Title: Lipids of cardiac mitochondria from control-injected aMHC-Cas9 mice (negative-ion lipidomics)

Cardiac mitochondria were isolated from young adult male mice that carry a cardiomyocyte-specific Cas9 transgene and were injected with a control AAV9 vector expressing GFP. They are the reference group for a study of mitoregulin, a cardiolipin-binding microprotein of the inner mitochondrial membrane. Lipid extracts were analysed by reversed-phase liquid chromatography with negative-ion mass spectrometry, which favours phospholipids and free fatty acids.

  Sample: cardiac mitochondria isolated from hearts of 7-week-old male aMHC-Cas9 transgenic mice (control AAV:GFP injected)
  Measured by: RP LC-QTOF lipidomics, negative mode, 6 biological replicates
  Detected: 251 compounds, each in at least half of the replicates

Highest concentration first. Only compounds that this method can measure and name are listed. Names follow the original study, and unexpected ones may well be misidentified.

1. FA 22:6
2. FA 18:1
3. FA 18:2
4. PC 16:0_22:6
5. PC 18:0_22:6
6. FA 20:4
7. PE 18:0_22:6
8. FA 22:5
9. PC 18:0_20:4
10. PC 18:2_22:6
11. PC 18:0_18:1
12. PC 16:0_18:2
13. PE 16:0_22:6
14. PC 16:0_20:4
15. PE 18:1_22:6
16. PC 18:0_18:2
17. PE 18:0_20:4
18. PC 16:0_18:1
19. PI 18:0_20:4
20. FA 20:1
21. FA 22:4
22. PC 18:1_18:2
23. PC 16:0_22:5
24. PE 18:2_22:6
25. PC 18:1_22:6
26. PE P-16:0_22:6
27. FA 20:5
28. PE 18:0_22:5
29. PS 18:0_22:6
30. PG 16:0_18:1
31. PC 18:0_22:5
32. PE P-18:0_22:6
33. FA 20:2
34. FA 16:1
35. PE 18:1_20:4
36. PC 18:0_20:3
37. PE 16:0_20:4
38. PC 16:0_18:0
39. FA 22:1
40. PC O-16:1_22:6
41. PC 18:0_20:2
42. PE 18:0_18:2
43. PC 16:1_22:6
44. CL 18:2_18:2_18:2_20:3
45. PE O-18:3_22:6
46. CL 18:1_18:1_18:2_18:2
47. ST 27:1;O;S
48. PI 18:0_22:6
49. PE P-16:0_22:5
50. PC 19:0_22:6
51. PE P-18:1_22:6
52. PG 16:0_20:2
53. PI 18:0_18:2
54. PG 16:0_18:2
55. PI 18:0_20:3
56. FA 20:3
57. PC 18:0_20:1
58. PE 19:0_22:6
59. PC 19:0_20:4
60. PE 18:2_20:4
61. PE 18:0_18:1
62. FA 17:1
63. PC O-16:0_22:6
64. PC 16:1_18:2
65. PC 18:2_19:0
66. CL 74:7
67. PE P-18:0_22:5
68. PC 18:0_22:4
69. PE P-20:0_22:6
70. PC 20:0_22:6
71. PE P-16:0_20:4
72. PE P-18:0_20:4
73. PC 17:0_20:4
74. PI 16:0_20:4
75. PC 19:0_18:1
76. PE 19:0_20:4
77. PE 16:0_22:5
78. PI 18:1_20:4
79. PE 20:0_22:6
80. PE P-18:0_18:2
81. PE 18:0_20:3
82. PC 14:0_22:6
83. PE 17:0_22:6
84. PS 18:0_20:4
85. PI 18:1_18:2
86. PE 18:0_22:4
87. PE 16:0_18:2
88. PC 20:3_22:6
89. PE 20:2_22:6
90. PE 16:0_18:1
91. PE 20:3_22:6
92. PI 16:0_18:2
93. PC 22:6_22:6
94. PE P-18:1_22:5
95. PC 20:1_22:6
96. PE 20:1_22:6
97. CL 18:2_18:2_18:2_18:3
98. CL 70:6
99. PE 17:1_22:6
100. PI 16:0_22:6
101. PS 20:3_22:6
102. PE 18:1_18:2
103. PG 18:0_18:1
104. PE P-16:0_18:2
105. LPE 22:6
106. LPE 18:0
107. PS 21:1_18:2
108. PC P-18:1_22:6
109. PC O-16:1_20:4
110. PC 17:0_22:6
111. PG 16:0_19:1
112. PI 18:0_22:5
113. PE 17:0_20:4
114. PE 18:3_22:6
115. PE 18:0_20:2
116. OxPC 16:0_22:5
117. PI 19:0_20:4
118. PE O-16:0_22:5
119. PC O-16:0_22:5
120. PG 18:1_18:2
121. PE 16:0_18:0
122. OxPC 16:0_22:6
123. PS 19:0_22:6
124. PC O-16:1_18:2
125. PE P-16:0_18:1
126. PI 17:0_20:4
127. PE 16:0_20:5
128. PE 19:0_18:2
129. PC O-18:1_16:0
130. PS P-20:1_22:6
131. PG 18:2_22:6
132. PG 22:6_22:6
133. PC 20:2_22:6
134. PE 18:0_20:1
135. PC O-18:1_22:6
136. CL 18:2_18:2_18:2
137. FAHFA 18:2_18:1
138. PE P-20:0_20:4
139. PS P-18:0_22:6
140. PE 16:1_22:6
141. PC O-18:3_22:6
142. PE 17:0_22:5
143. PC O-16:0_20:4
144. OxPE 18:0_22:6
145. PS 18:0_22:4
146. PE 19:0_22:5
147. PE P-20:1_22:6
148. PE O-18:0_22:5
149. PG 18:1_22:6
150. PC O-18:0_22:6
151. LPI 18:0
152. PE P-20:0_18:2
153. PE O-18:1_18:1
154. OxPC 18:0_22:6
155. PE P-16:1_20:5
156. PE P-16:1_22:6
157. PS P-16:0_22:6
158. FAHFA 18:1_18:0
159. PI 18:1_22:6
160. PE 15:0_22:6
161. Cer 18:2;O2/21:0
162. PE P-20:0_22:5
163. PE P-18:0_22:4
164. PG 16:0_22:6
165. PE 22:4_22:6
166. PG 18:2_18:2
167. LPE P-18:0
168. PI 18:0_18:1
169. PG 17:0_18:2
170. LPE 16:0
171. PC O-16:0_18:2
172. LPE P-16:0
173. BMP 52:3
174. PE O-18:0_20:4
175. PE 17:0_18:2
176. PS P-18:0_20:4
177. PG 18:0_22:6
178. PE 18:0_18:0
179. PE 16:1_18:2
180. PG 18:0_20:4
181. LPI 20:4
182. PG 18:0_20:2
183. PS 40:6
184. PS 20:0_22:6
185. PS 16:0_22:6
186. LPE 18:1
187. PS P-18:1_22:6
188. MMPE 16:0_22:5
189. PE O-20:0_20:4
190. LPC P-16:0
191. PE 20:4_22:6
192. HexCer 40:1;O2
193. PG 16:0_20:4
194. PG 18:0_20:3
195. PE O-18:0_18:2
196. PE 19:1_22:6
197. HexCer 42:1;O2
198. PE P-16:0_20:5
199. HexCerP 42:1;O3
200. PE 19:0_18:1
201. OxPE 16:0_22:6
202. PE 17:0_18:1
203. PE 16:0_16:0
204. PE O-20:3_22:6
205. PG 22:5_22:6
206. Cer 18:0;O3/22:0
207. LPE 20:4
208. PE P-18:0_16:0
209. PI 40:4
210. Cer 18:0;O3/24:1
211. BMP 16:0_18:2_18:2
212. LPG 18:0
213. Cer 18:0;O3/23:0
214. PS 20:4_20:4
215. PI 17:1_18:1
216. OxPE 18:1_22:6
217. PG 20:4_22:6
218. PG 16:0_16:0
219. Cer 18:0;O3/20:0
220. PG 18:2_19:0
221. Cer 18:1;O2/26:0
222. LPG 16:0
223. LPE 18:2
224. PE O-18:0_18:1
225. HexCer 42:2;O2
226. MMPE 18:0_22:6
227. PE O-20:0_22:5
228. LPG 18:1
229. PG 16:0_22:5
230. PI 17:0_20:3
231. PG 18:2_20:4
232. PG 14:0_18:1
233. PI 16:0_20:5
234. PG 18:2_20:3
235. HBMP 52:2
236. PG 16:1_18:2
237. PG 18:1_22:5
238. PG 20:3_22:6
239. HexCer 16:0;O2/26:2;O
240. PG 18:1_20:3
241. PG 18:0_22:5
242. PI 18:2_22:6
243. PG 18:2_20:5
244. PG 20:0_22:6
245. PG 22:4_22:6
246. PG 20:5_22:6
247. HexCer 16:0;O2/26:0;O
248. PE P-18:0_18:0
249. Cer 42:2;O3
250. Hex2NeuAcCer 36:1;O2
251. PG 18:2_18:3

Free fatty acids, led by docosahexaenoic acid (FA 22:6), oleic and linoleic acid, rank highest; some of this may come from lipolysis during isolation and storage. Among phospholipids, DHA-containing PC and PE species such as PC 16:0_22:6, PC 18:0_22:6 and PE 18:0_22:6 dominate, consistent with the high DHA content of heart membranes. Cardiolipin species are detected but rank low in this ionisation mode.